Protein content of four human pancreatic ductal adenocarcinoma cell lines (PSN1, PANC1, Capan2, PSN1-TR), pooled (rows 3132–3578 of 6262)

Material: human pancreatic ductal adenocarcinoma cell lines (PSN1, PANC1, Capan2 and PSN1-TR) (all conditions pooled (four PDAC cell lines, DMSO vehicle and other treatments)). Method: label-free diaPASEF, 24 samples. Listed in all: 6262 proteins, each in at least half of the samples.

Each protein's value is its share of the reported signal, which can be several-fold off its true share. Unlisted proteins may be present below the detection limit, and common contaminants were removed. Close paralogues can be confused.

| rank | gene | accession | abundance (ppm) | found in |
| --- | --- | --- | --- | --- |
| 3132 | GPX1 | P07203 | 56 | 24/24 |
| 3133 | MRPS26 | Q9BYN8 | 56 | 24/24 |
| 3134 | TPX2 | Q9ULW0 | 56 | 24/24 |
| 3135 | SCOC | Q9UIL1 | 56 | 24/24 |
| 3136 | SMNDC1 | O75940 | 56 | 24/24 |
| 3137 | MYH10 | P35580 | 56 | 24/24 |
| 3138 | SPART | Q8N0X7 | 56 | 21/24 |
| 3139 | DOHH | Q9BU89 | 56 | 23/24 |
| 3140 | TSNAX | Q99598 | 56 | 24/24 |
| 3141 | DECR2 | Q9NUI1 | 56 | 24/24 |
| 3142 | RPP21 | Q9H633 | 56 | 24/24 |
| 3143 | FKBP7 | Q9Y680 | 56 | 17/24 |
| 3144 | CCDC91 | Q7Z6B0 | 56 | 21/24 |
| 3145 | STAT2 | P52630 | 56 | 23/24 |
| 3146 | DHRS7B | Q6IAN0 | 56 | 23/24 |
| 3147 | PPP4R3B | Q5MIZ7 | 56 | 24/24 |
| 3148 | RNF113A | O15541 | 56 | 24/24 |
| 3149 | PLEK2 | Q9NYT0 | 56 | 20/24 |
| 3150 | METTL2B | Q6P1Q9 | 56 | 24/24 |
| 3151 | FKBP14 | Q9NWM8 | 56 | 24/24 |
| 3152 | RAB8A | P61006 | 56 | 24/24 |
| 3153 | QRICH1 | Q2TAL8 | 56 | 24/24 |
| 3154 | RHEB | Q15382 | 56 | 23/24 |
| 3155 | ZRANB2 | O95218 | 56 | 24/24 |
| 3156 | SRGAP2 | O75044 | 56 | 24/24 |
| 3157 | CCZ1B/CCZ1 | P86790 | 56 | 24/24 |
| 3158 | HEATR5B | Q9P2D3 | 56 | 24/24 |
| 3159 | TARS2 | Q9BW92 | 55 | 19/24 |
| 3160 | RTF2 | Q9BY42 | 55 | 24/24 |
| 3161 | GOLGA3 | Q08378 | 55 | 24/24 |
| 3162 | ERGIC2 | Q96RQ1 | 55 | 24/24 |
| 3163 | ALDH4A1 | P30038 | 55 | 24/24 |
| 3164 | MGST3 | O14880 | 55 | 24/24 |
| 3165 | RFXANK | O14593 | 55 | 20/24 |
| 3166 | SENP1 | Q9P0U3 | 55 | 24/24 |
| 3167 | URGCP | Q8TCY9 | 55 | 24/24 |
| 3168 | OSGEP | Q9NPF4 | 55 | 24/24 |
| 3169 | H1-5 | P16401 | 55 | 24/24 |
| 3170 | PHLDB1 | Q86UU1 | 55 | 24/24 |
| 3171 | ARMC8 | Q8IUR7 | 55 | 24/24 |
| 3172 | UTP6 | Q9NYH9 | 55 | 24/24 |
| 3173 | OSGEPL1 | Q9H4B0 | 55 | 23/24 |
| 3174 | NT5C | Q8TCD5 | 55 | 24/24 |
| 3175 | FOXK1 | P85037 | 55 | 24/24 |
| 3176 | SUZ12 | Q15022 | 55 | 24/24 |
| 3177 | LRSAM1 | Q6UWE0 | 55 | 24/24 |
| 3178 | FRMD4A | Q9P2Q2 | 55 | 19/24 |
| 3179 | ZDHHC3 | Q9NYG2 | 55 | 24/24 |
| 3180 | VPS26B | Q4G0F5 | 55 | 24/24 |
| 3181 | USP34 | Q70CQ2 | 55 | 24/24 |
| 3182 | NMD3 | Q96D46 | 55 | 24/24 |
| 3183 | DBT | P11182 | 55 | 21/24 |
| 3184 | MLEC | Q14165 | 55 | 24/24 |
| 3185 | RPS6KB2 | Q9UBS0 | 55 | 21/24 |
| 3186 | LPCAT2 | Q7L5N7 | 55 | 24/24 |
| 3187 | PRRC2B | Q5JSZ5 | 55 | 24/24 |
| 3188 | MRPS5 | P82675 | 55 | 24/24 |
| 3189 | BCAR1 | P56945 | 55 | 24/24 |
| 3190 | CERT1 | Q9Y5P4 | 55 | 24/24 |
| 3191 | SMC6 | Q96SB8 | 54 | 24/24 |
| 3192 | CYRIA | Q9H0Q0 | 54 | 24/24 |
| 3193 | MEAK7 | Q6P9B6 | 54 | 24/24 |
| 3194 | CAP2 | P40123 | 54 | 22/24 |
| 3195 | RETREG3 | Q86VR2 | 54 | 24/24 |
| 3196 | TTC9C | Q8N5M4 | 54 | 23/24 |
| 3197 | RIPK2 | O43353 | 54 | 24/24 |
| 3198 | UBE2Z | Q9H832 | 54 | 24/24 |
| 3199 | FECH | P22830 | 54 | 24/24 |
| 3200 | GPR180 | Q86V85 | 54 | 19/24 |
| 3201 | HAX1 | O00165 | 54 | 24/24 |
| 3202 | MBD1 | Q9UIS9 | 54 | 21/24 |
| 3203 | ATP6V0D1 | P61421 | 54 | 24/24 |
| 3204 | PARP4 | Q9UKK3 | 54 | 24/24 |
| 3205 | GNPAT | O15228 | 54 | 24/24 |
| 3206 | PARP10 | Q53GL7 | 54 | 24/24 |
| 3207 | CHPF2 | Q9P2E5 | 54 | 12/24 |
| 3208 | ATP6V1D | Q9Y5K8 | 54 | 24/24 |
| 3209 | ATP5MK | Q96IX5 | 54 | 24/24 |
| 3210 | KIAA1671 | Q9BY89 | 54 | 24/24 |
| 3211 | MAP2K3 | P46734 | 54 | 24/24 |
| 3212 | NCDN | Q9UBB6 | 54 | 24/24 |
| 3213 | RAC2 | P15153 | 54 | 15/24 |
| 3214 | BLTP3A | Q6BDS2 | 54 | 24/24 |
| 3215 | BCKDHB | P21953 | 54 | 23/24 |
| 3216 | ZMYM4 | Q5VZL5 | 54 | 24/24 |
| 3217 | POLR1B | Q9H9Y6 | 54 | 24/24 |
| 3218 | CAMK2G | Q13555 | 54 | 24/24 |
| 3219 | NIPBL | Q6KC79 | 54 | 24/24 |
| 3220 | USP19 | O94966 | 54 | 24/24 |
| 3221 | CTBS | Q01459 | 54 | 22/24 |
| 3222 | EHD4 | Q9H223 | 54 | 24/24 |
| 3223 | CYP2S1 | Q96SQ9 | 54 | 20/24 |
| 3224 | OTUD7B | Q6GQQ9 | 54 | 21/24 |
| 3225 | CBFB | Q13951 | 54 | 24/24 |
| 3226 | CNOT10 | Q9H9A5 | 54 | 24/24 |
| 3227 | VPS4B | O75351 | 54 | 24/24 |
| 3228 | ITPK1 | Q13572 | 54 | 24/24 |
| 3229 | GOPC | Q9HD26 | 54 | 24/24 |
| 3230 | WDR5 | P61964 | 54 | 24/24 |
| 3231 | DCAF13 | Q9NV06 | 54 | 24/24 |
| 3232 | GPAT4 | Q86UL3 | 54 | 24/24 |
| 3233 | EMC2 | Q15006 | 54 | 24/24 |
| 3234 | NUDT12 | Q9BQG2 | 54 | 24/24 |
| 3235 | IWS1 | Q96ST2 | 54 | 24/24 |
| 3236 | GNA13 | Q14344 | 54 | 24/24 |
| 3237 | ERI3 | O43414 | 54 | 23/24 |
| 3238 | LSM1 | O15116 | 54 | 24/24 |
| 3239 | YEATS4 | O95619 | 54 | 24/24 |
| 3240 | ANKMY2 | Q8IV38 | 54 | 21/24 |
| 3241 | ATAD1 | Q8NBU5 | 54 | 24/24 |
| 3242 | DNAJC25 | Q9H1X3 | 54 | 24/24 |
| 3243 | METTL1 | Q9UBP6 | 54 | 24/24 |
| 3244 | ZFYVE26 | Q68DK2 | 54 | 24/24 |
| 3245 | EZH2 | Q15910 | 54 | 24/24 |
| 3246 | PDPK1 | O15530 | 54 | 24/24 |
| 3247 | ANLN | Q9NQW6 | 54 | 24/24 |
| 3248 | TLE1 | Q04724 | 54 | 23/24 |
| 3249 | KNOP1 | Q1ED39 | 53 | 24/24 |
| 3250 | SRBD1 | Q8N5C6 | 53 | 24/24 |
| 3251 | CUX1 | P39880 | 53 | 24/24 |
| 3252 | TMEM30A | Q9NV96 | 53 | 24/24 |
| 3253 | UBAP2 | Q5T6F2 | 53 | 24/24 |
| 3254 | SMARCE1 | Q969G3 | 53 | 24/24 |
| 3255 | WDR76 | Q9H967 | 53 | 19/24 |
| 3256 | MX2 | P20592 | 53 | 22/24 |
| 3257 | POGZ | Q7Z3K3 | 53 | 24/24 |
| 3258 | ZNF148 | Q9UQR1 | 53 | 24/24 |
| 3259 | TRMT5 | Q32P41 | 53 | 24/24 |
| 3260 | KIF15 | Q9NS87 | 53 | 24/24 |
| 3261 | EXOC8 | Q8IYI6 | 53 | 24/24 |
| 3262 | OSBPL11 | Q9BXB4 | 53 | 24/24 |
| 3263 | COQ8A | Q8NI60 | 53 | 21/24 |
| 3264 | LDAH | Q9H6V9 | 53 | 24/24 |
| 3265 | METTL16 | Q86W50 | 53 | 24/24 |
| 3266 | EXOC6 | Q8TAG9 | 53 | 24/24 |
| 3267 | DHRS7 | Q9Y394 | 53 | 24/24 |
| 3268 | ELP6 | Q0PNE2 | 53 | 24/24 |
| 3269 | PHRF1 | Q9P1Y6 | 53 | 24/24 |
| 3270 | SPAG7 | O75391 | 53 | 24/24 |
| 3271 | GPATCH8 | Q9UKJ3 | 53 | 24/24 |
| 3272 | WDR82 | Q6UXN9 | 53 | 24/24 |
| 3273 | NAXE | Q8NCW5 | 53 | 24/24 |
| 3274 | CFAP210 | Q0VFZ6 | 53 | 22/24 |
| 3275 | NHS | Q6T4R5 | 53 | 14/24 |
| 3276 | HMGA2 | P52926 | 53 | 24/24 |
| 3277 | ORC3 | Q9UBD5 | 53 | 24/24 |
| 3278 | PPP1R21 | Q6ZMI0 | 53 | 24/24 |
| 3279 | MCL1 | Q07820 | 53 | 21/24 |
| 3280 | PUM1 | Q14671 | 53 | 24/24 |
| 3281 | MICAL1 | Q8TDZ2 | 53 | 21/24 |
| 3282 | ADO | Q96SZ5 | 53 | 24/24 |
| 3283 | MPG | P29372 | 53 | 24/24 |
| 3284 | EFL1 | Q7Z2Z2 | 53 | 24/24 |
| 3285 | GOSR2 | O14653 | 53 | 24/24 |
| 3286 | SPG11 | Q96JI7 | 53 | 21/24 |
| 3287 | FRYL | O94915 | 52 | 24/24 |
| 3288 | MED28 | Q9H204 | 52 | 24/24 |
| 3289 | SPTLC2 | O15270 | 52 | 24/24 |
| 3290 | GAK | O14976 | 52 | 24/24 |
| 3291 | URB2 | Q14146 | 52 | 24/24 |
| 3292 | LSM14B | Q9BX40 | 52 | 24/24 |
| 3293 | FPGS | Q05932 | 52 | 23/24 |
| 3294 | NELFA | Q9H3P2 | 52 | 24/24 |
| 3295 | NDRG1 | Q92597 | 52 | 24/24 |
| 3296 | GTPBP10 | A4D1E9 | 52 | 24/24 |
| 3297 | NDUFV3 | P56181 | 52 | 24/24 |
| 3298 | CYBC1 | Q9BQA9 | 52 | 23/24 |
| 3299 | NOTCH2 | Q04721 | 52 | 24/24 |
| 3300 | TMTC3 | Q6ZXV5 | 52 | 24/24 |
| 3301 | KAT8 | Q9H7Z6 | 52 | 24/24 |
| 3302 | MYO5A | Q9Y4I1 | 52 | 24/24 |
| 3303 | ITGB5 | P18084 | 52 | 24/24 |
| 3304 | KCMF1 | Q9P0J7 | 52 | 23/24 |
| 3305 | ZMYM2 | Q9UBW7 | 52 | 24/24 |
| 3306 | PTPRA | P18433 | 52 | 22/24 |
| 3307 | TOR4A | Q9NXH8 | 52 | 22/24 |
| 3308 | AUH | Q13825 | 52 | 24/24 |
| 3309 | KRI1 | Q8N9T8 | 52 | 24/24 |
| 3310 | ZFPL1 | O95159 | 52 | 23/24 |
| 3311 | NDC1 | Q9BTX1 | 52 | 24/24 |
| 3312 | TMEM102 | Q8N9M5 | 52 | 24/24 |
| 3313 | KIF1B | O60333 | 52 | 24/24 |
| 3314 | CDK9 | P50750 | 52 | 24/24 |
| 3315 | PIR | O00625 | 52 | 24/24 |
| 3316 | PTPRF | P10586 | 52 | 18/24 |
| 3317 | SRA1 | Q9HD15 | 52 | 24/24 |
| 3318 | PRC1 | O43663 | 52 | 22/24 |
| 3319 | NRAS | P01111 | 52 | 24/24 |
| 3320 | RIF1 | Q5UIP0 | 52 | 24/24 |
| 3321 | SLCO4A1 | Q96BD0 | 52 | 22/24 |
| 3322 | ZMYND8 | Q9ULU4 | 52 | 24/24 |
| 3323 | TMA7 | Q9Y2S6 | 52 | 24/24 |
| 3324 | NDUFA11 | Q86Y39 | 52 | 24/24 |
| 3325 | WDR48 | Q8TAF3 | 52 | 24/24 |
| 3326 | CPTP | Q5TA50 | 52 | 20/24 |
| 3327 | PDK3 | Q15120 | 52 | 15/24 |
| 3328 | CCDC88B | A6NC98 | 52 | 22/24 |
| 3329 | UQCRQ | O14949 | 52 | 24/24 |
| 3330 | APOL2 | Q9BQE5 | 51 | 24/24 |
| 3331 | POLR1A | O95602 | 51 | 24/24 |
| 3332 | GPD1L | Q8N335 | 51 | 24/24 |
| 3333 | SLC11A2 | P49281 | 51 | 17/24 |
| 3334 | UBR2 | Q8IWV8 | 51 | 24/24 |
| 3335 | MRGBP | Q9NV56 | 51 | 24/24 |
| 3336 | TRIM44 | Q96DX7 | 51 | 24/24 |
| 3337 | HTATIP2 | Q9BUP3 | 51 | 24/24 |
| 3338 | MTHFS | P49914 | 51 | 24/24 |
| 3339 | MSI2 | Q96DH6 | 51 | 16/24 |
| 3340 | DHX32 | Q7L7V1 | 51 | 23/24 |
| 3341 | SLC25A11 | Q02978 | 51 | 20/24 |
| 3342 | BAZ2A | Q9UIF9 | 51 | 24/24 |
| 3343 | ATXN3 | P54252 | 51 | 24/24 |
| 3344 | TMEM126A | Q9H061 | 51 | 23/24 |
| 3345 | ADA | P00813 | 51 | 24/24 |
| 3346 | ADIPOR1 | Q96A54 | 51 | 23/24 |
| 3347 | COA6 | Q5JTJ3 | 51 | 24/24 |
| 3348 | DNAJA3 | Q96EY1 | 51 | 24/24 |
| 3349 | MRPL2 | Q5T653 | 51 | 24/24 |
| 3350 | WDR18 | Q9BV38 | 51 | 24/24 |
| 3351 | MTFR1L | Q9H019 | 51 | 24/24 |
| 3352 | HBS1L | Q9Y450 | 51 | 24/24 |
| 3353 | UQCC2 | Q9BRT2 | 51 | 24/24 |
| 3354 | H2AC6 | Q93077 | 51 | 23/24 |
| 3355 | PDZD8 | Q8NEN9 | 51 | 24/24 |
| 3356 | LIN37 | Q96GY3 | 51 | 22/24 |
| 3357 | GTPBP3 | Q969Y2 | 51 | 24/24 |
| 3358 | CRKL | P46109 | 51 | 24/24 |
| 3359 | MRPS2 | Q9Y399 | 51 | 24/24 |
| 3360 | PHIP | Q8WWQ0 | 51 | 24/24 |
| 3361 | DTX3L | Q8TDB6 | 51 | 24/24 |
| 3362 | PATL1 | Q86TB9 | 51 | 24/24 |
| 3363 | GPHN | Q9NQX3 | 51 | 24/24 |
| 3364 | INTS3 | Q68E01 | 51 | 24/24 |
| 3365 | MACROD1 | Q9BQ69 | 51 | 22/24 |
| 3366 | ZNF761 | Q86XN6 | 51 | 18/24 |
| 3367 | AMFR | Q9UKV5 | 51 | 24/24 |
| 3368 | ABHD12 | Q8N2K0 | 51 | 24/24 |
| 3369 | VIRMA | Q69YN4 | 51 | 24/24 |
| 3370 | PBXIP1 | Q96AQ6 | 51 | 24/24 |
| 3371 | COA1 | Q9GZY4 | 51 | 24/24 |
| 3372 | SH3PXD2B | A1X283 | 51 | 24/24 |
| 3373 | LCMT1 | Q9UIC8 | 51 | 20/24 |
| 3374 | PNKP | Q96T60 | 51 | 24/24 |
| 3375 | CYP20A1 | Q6UW02 | 51 | 24/24 |
| 3376 | HLA-B | P01889 | 51 | 24/24 |
| 3377 | PRCP | P42785 | 51 | 24/24 |
| 3378 | DNAJC2 | Q99543 | 50 | 24/24 |
| 3379 | UBE2G2 | P60604 | 50 | 24/24 |
| 3380 | FRA10AC1 | Q70Z53 | 50 | 24/24 |
| 3381 | AHR | P35869 | 50 | 24/24 |
| 3382 | TSC2 | P49815 | 50 | 24/24 |
| 3383 | GSK3B | P49841 | 50 | 24/24 |
| 3384 | FNTA | P49354 | 50 | 24/24 |
| 3385 | RTF1 | Q92541 | 50 | 24/24 |
| 3386 | FCSK | Q8N0W3 | 50 | 22/24 |
| 3387 | ETHE1 | O95571 | 50 | 19/24 |
| 3388 | GPX8 | Q8TED1 | 50 | 24/24 |
| 3389 | EHMT1 | Q9H9B1 | 50 | 24/24 |
| 3390 | KMT2B | Q9UMN6 | 50 | 24/24 |
| 3391 | ARHGAP18 | Q8N392 | 50 | 24/24 |
| 3392 | SMG1 | Q96Q15 | 50 | 24/24 |
| 3393 | PANK4 | Q9NVE7 | 50 | 23/24 |
| 3394 | ATRIP | Q8WXE1 | 50 | 24/24 |
| 3395 | PPP2R5A | Q15172 | 50 | 24/24 |
| 3396 | UCKL1 | Q9NWZ5 | 50 | 24/24 |
| 3397 | SERPINB9 | P50453 | 50 | 15/24 |
| 3398 | IRAK1 | P51617 | 50 | 24/24 |
| 3399 | PHLDA2 | Q53GA4 | 50 | 19/24 |
| 3400 | DIS3L2 | Q8IYB7 | 50 | 24/24 |
| 3401 | AKAP9 | Q99996 | 50 | 24/24 |
| 3402 | GIT2 | Q14161 | 50 | 24/24 |
| 3403 | SCO1 | O75880 | 50 | 24/24 |
| 3404 | SMAP1 | Q8IYB5 | 50 | 24/24 |
| 3405 | PTGIS | Q16647 | 50 | 19/24 |
| 3406 | NBAS | A2RRP1 | 50 | 24/24 |
| 3407 | AGPAT3 | Q9NRZ7 | 50 | 20/24 |
| 3408 | RABEPK | Q7Z6M1 | 50 | 23/24 |
| 3409 | ANTXR1 | Q9H6X2 | 50 | 21/24 |
| 3410 | SLC35E1 | Q96K37 | 50 | 24/24 |
| 3411 | GIT1 | Q9Y2X7 | 50 | 24/24 |
| 3412 | UBE2R2 | Q712K3 | 50 | 24/24 |
| 3413 | TM9SF1 | O15321 | 50 | 21/24 |
| 3414 | ZKSCAN1 | P17029 | 50 | 24/24 |
| 3415 | ALG2 | Q9H553 | 50 | 24/24 |
| 3416 | TNPO2 | O14787 | 50 | 24/24 |
| 3417 | PRKAG1 | P54619 | 50 | 24/24 |
| 3418 | RPP25 | Q9BUL9 | 50 | 24/24 |
| 3419 | NUDCD3 | Q8IVD9 | 50 | 24/24 |
| 3420 | VPS72 | Q15906 | 50 | 24/24 |
| 3421 | RNF14 | Q9UBS8 | 50 | 23/24 |
| 3422 | GUK1 | Q16774 | 49 | 24/24 |
| 3423 | CNOT11 | Q9UKZ1 | 49 | 24/24 |
| 3424 | UQCR10 | Q9UDW1 | 49 | 24/24 |
| 3425 | ZIC4 | Q8N9L1 | 49 | 18/24 |
| 3426 | RBM34 | P42696 | 49 | 24/24 |
| 3427 | PSMG3 | Q9BT73 | 49 | 24/24 |
| 3428 | SEL1L | Q9UBV2 | 49 | 24/24 |
| 3429 | FAIM | Q9NVQ4 | 49 | 23/24 |
| 3430 | ISYNA1 | Q9NPH2 | 49 | 21/24 |
| 3431 | TOR1A | O14656 | 49 | 18/24 |
| 3432 | NEMF | O60524 | 49 | 24/24 |
| 3433 | PM20D2 | Q8IYS1 | 49 | 24/24 |
| 3434 | ARHGEF11 | O15085 | 49 | 24/24 |
| 3435 | MYCBP2 | O75592 | 49 | 24/24 |
| 3436 | DCUN1D1 | Q96GG9 | 49 | 24/24 |
| 3437 | COMMD4 | Q9H0A8 | 49 | 24/24 |
| 3438 | ALPK3 | Q96L96 | 49 | 18/24 |
| 3439 | LRRC41 | Q15345 | 49 | 23/24 |
| 3440 | HSD17B7 | P56937 | 49 | 24/24 |
| 3441 | STRN4 | Q9NRL3 | 49 | 24/24 |
| 3442 | MRPS25 | P82663 | 49 | 24/24 |
| 3443 | TASOR | Q9UK61 | 49 | 24/24 |
| 3444 | SAP130 | Q9H0E3 | 49 | 24/24 |
| 3445 | LARP4B | Q92615 | 49 | 24/24 |
| 3446 | KCTD12 | Q96CX2 | 49 | 20/24 |
| 3447 | AK3 | Q9UIJ7 | 49 | 24/24 |
| 3448 | PGM2L1 | Q6PCE3 | 49 | 23/24 |
| 3449 | PI4K2A | Q9BTU6 | 49 | 24/24 |
| 3450 | RAB33B | Q9H082 | 49 | 24/24 |
| 3451 | ARHGAP23 | Q9P227 | 49 | 17/24 |
| 3452 | EMC8 | O43402 | 49 | 24/24 |
| 3453 | SYF2 | O95926 | 49 | 24/24 |
| 3454 | MARS2 | Q96GW9 | 49 | 18/24 |
| 3455 | INTS9 | Q9NV88 | 49 | 24/24 |
| 3456 | MRPS23 | Q9Y3D9 | 49 | 24/24 |
| 3457 | PPM1A | P35813 | 49 | 24/24 |
| 3458 | CDK17 | Q00537 | 49 | 24/24 |
| 3459 | GADD45GIP1 | Q8TAE8 | 49 | 24/24 |
| 3460 | DOCK1 | Q14185 | 49 | 24/24 |
| 3461 | MYO10 | Q9HD67 | 49 | 23/24 |
| 3462 | OSBPL10 | Q9BXB5 | 49 | 24/24 |
| 3463 | ZNF280C | Q8ND82 | 49 | 24/24 |
| 3464 | TMED4 | Q7Z7H5 | 49 | 24/24 |
| 3465 | GTF3C3 | Q9Y5Q9 | 49 | 24/24 |
| 3466 | JAG1 | P78504 | 49 | 15/24 |
| 3467 | CCDC59 | Q9P031 | 49 | 18/24 |
| 3468 | MED12 | Q93074 | 49 | 24/24 |
| 3469 | TRMT112 | Q9UI30 | 49 | 24/24 |
| 3470 | UHRF1 | Q96T88 | 49 | 24/24 |
| 3471 | WAC | Q9BTA9 | 49 | 24/24 |
| 3472 | SNX18 | Q96RF0 | 49 | 24/24 |
| 3473 | EEFSEC | P57772 | 48 | 24/24 |
| 3474 | TERF2IP | Q9NYB0 | 48 | 24/24 |
| 3475 | HDAC3 | O15379 | 48 | 21/24 |
| 3476 | RHOC | P08134 | 48 | 24/24 |
| 3477 | INIP | Q9NRY2 | 48 | 24/24 |
| 3478 | CTSA | P10619 | 48 | 24/24 |
| 3479 | ELMOD2 | Q8IZ81 | 48 | 24/24 |
| 3480 | CD55 | P08174 | 48 | 23/24 |
| 3481 | SRP54 | P61011 | 48 | 24/24 |
| 3482 | GTF2E2 | P29084 | 48 | 23/24 |
| 3483 | KIF3A | Q9Y496 | 48 | 24/24 |
| 3484 | CGGBP1 | Q9UFW8 | 48 | 24/24 |
| 3485 | ECI2 | O75521 | 48 | 23/24 |
| 3486 | PRUNE1 | Q86TP1 | 48 | 24/24 |
| 3487 | POP4 | O95707 | 48 | 23/24 |
| 3488 | SPAG5 | Q96R06 | 48 | 24/24 |
| 3489 | GMPPB | Q9Y5P6 | 48 | 24/24 |
| 3490 | RAB34 | Q9BZG1 | 48 | 24/24 |
| 3491 | RECQL5 | O94762 | 48 | 21/24 |
| 3492 | CENPF | P49454 | 48 | 24/24 |
| 3493 | PREX1 | Q8TCU6 | 48 | 22/24 |
| 3494 | CA5B | Q9Y2D0 | 48 | 24/24 |
| 3495 | BCS1L | Q9Y276 | 48 | 24/24 |
| 3496 | CYB5R2 | Q6BCY4 | 48 | 13/24 |
| 3497 | NUDT1 | P36639 | 48 | 24/24 |
| 3498 | TEAD1 | P28347 | 48 | 24/24 |
| 3499 | SPECC1L | Q69YQ0 | 48 | 24/24 |
| 3500 | POLD2 | P49005 | 48 | 24/24 |
| 3501 | SCAF4 | O95104 | 48 | 24/24 |
| 3502 | POLR2J | P52435 | 48 | 24/24 |
| 3503 | FNBP1L | Q5T0N5 | 48 | 24/24 |
| 3504 | PON2 | Q15165 | 48 | 24/24 |
| 3505 | ERCC4 | Q92889 | 48 | 22/24 |
| 3506 | MICALL1 | Q8N3F8 | 48 | 24/24 |
| 3507 | MZT2B | Q6NZ67 | 48 | 24/24 |
| 3508 | ATAD3B | Q5T9A4 | 48 | 24/24 |
| 3509 | SRSF4 | Q08170 | 48 | 24/24 |
| 3510 | DCAF1 | Q9Y4B6 | 48 | 24/24 |
| 3511 | NUDCD2 | Q8WVJ2 | 48 | 24/24 |
| 3512 | GPD2 | P43304 | 48 | 24/24 |
| 3513 | SUPT7L | O94864 | 48 | 24/24 |
| 3514 | NIPSNAP2 | O75323 | 48 | 24/24 |
| 3515 | CRYBG1 | Q9Y4K1 | 48 | 24/24 |
| 3516 | RBM45 | Q8IUH3 | 48 | 24/24 |
| 3517 | DGLUCY | Q7Z3D6 | 48 | 17/24 |
| 3518 | ADD3 | Q9UEY8 | 48 | 21/24 |
| 3519 | ATP5F1D | P30049 | 48 | 24/24 |
| 3520 | CTNNB1 | P35222 | 48 | 24/24 |
| 3521 | NUP42 | O15504 | 47 | 24/24 |
| 3522 | ARL6IP4 | Q66PJ3 | 47 | 24/24 |
| 3523 | NELFE | P18615 | 47 | 24/24 |
| 3524 | STX10 | O60499 | 47 | 24/24 |
| 3525 | RNASEH2A | O75792 | 47 | 24/24 |
| 3526 | ABCC4 | O15439 | 47 | 24/24 |
| 3527 | ENY2 | Q9NPA8 | 47 | 24/24 |
| 3528 | TLK1 | Q9UKI8 | 47 | 24/24 |
| 3529 | AXL | P30530 | 47 | 24/24 |
| 3530 | AGO1 | Q9UL18 | 47 | 24/24 |
| 3531 | NUBP2 | Q9Y5Y2 | 47 | 23/24 |
| 3532 | PTPRJ | Q12913 | 47 | 24/24 |
| 3533 | CTU1 | Q7Z7A3 | 47 | 24/24 |
| 3534 | RBM5 | P52756 | 47 | 24/24 |
| 3535 | DENND2B | P78524 | 47 | 24/24 |
| 3536 | FCHO2 | Q0JRZ9 | 47 | 24/24 |
| 3537 | CEP43 | O95684 | 47 | 24/24 |
| 3538 | GFUS | Q13630 | 47 | 24/24 |
| 3539 | DICER1 | Q9UPY3 | 47 | 24/24 |
| 3540 | METTL15 | A6NJ78 | 47 | 24/24 |
| 3541 | CCNK | O75909 | 47 | 24/24 |
| 3542 | RBBP9 | O75884 | 47 | 24/24 |
| 3543 | SIRT5 | Q9NXA8 | 47 | 24/24 |
| 3544 | NFS1 | Q9Y697 | 47 | 24/24 |
| 3545 | DHRS4 | Q9BTZ2 | 47 | 17/24 |
| 3546 | PDE5A | O76074 | 47 | 16/24 |
| 3547 | NACC1 | Q96RE7 | 47 | 23/24 |
| 3548 | TRUB1 | Q8WWH5 | 47 | 23/24 |
| 3549 | PPP6R2 | O75170 | 47 | 24/24 |
| 3550 | CNTROB | Q8N137 | 47 | 23/24 |
| 3551 | BRPF1 | P55201 | 47 | 22/24 |
| 3552 | SSH3 | Q8TE77 | 47 | 24/24 |
| 3553 | WDR24 | Q96S15 | 47 | 18/24 |
| 3554 | NSA2 | O95478 | 47 | 24/24 |
| 3555 | EPM2AIP1 | Q7L775 | 47 | 23/24 |
| 3556 | CCDC93 | Q567U6 | 47 | 24/24 |
| 3557 | TACC3 | Q9Y6A5 | 47 | 22/24 |
| 3558 | CEP170B | Q9Y4F5 | 47 | 15/24 |
| 3559 | LRRC8E | Q6NSJ5 | 47 | 24/24 |
| 3560 | TRIM32 | Q13049 | 47 | 23/24 |
| 3561 | NOL7 | Q9UMY1 | 47 | 23/24 |
| 3562 | ETNK1 | Q9HBU6 | 47 | 24/24 |
| 3563 | LEO1 | Q8WVC0 | 47 | 24/24 |
| 3564 | FOSL2 | P15408 | 47 | 22/24 |
| 3565 | HOOK3 | Q86VS8 | 47 | 24/24 |
| 3566 | SCRN2 | Q96FV2 | 47 | 24/24 |
| 3567 | HSF1 | Q00613 | 47 | 24/24 |
| 3568 | TMX2 | Q9Y320 | 47 | 12/24 |
| 3569 | MED18 | Q9BUE0 | 47 | 24/24 |
| 3570 | MRI1 | Q9BV20 | 47 | 24/24 |
| 3571 | TSEN15 | Q8WW01 | 47 | 24/24 |
| 3572 | GGA2 | Q9UJY4 | 47 | 18/24 |
| 3573 | CSNK1G3 | Q9Y6M4 | 47 | 23/24 |
| 3574 | STK38L | Q9Y2H1 | 47 | 24/24 |
| 3575 | GMIP | Q9P107 | 47 | 24/24 |
| 3576 | ERAL1 | O75616 | 47 | 24/24 |
| 3577 | RBX1 | P62877 | 47 | 23/24 |
| 3578 | DNAJB12 | Q9NXW2 | 47 | 24/24 |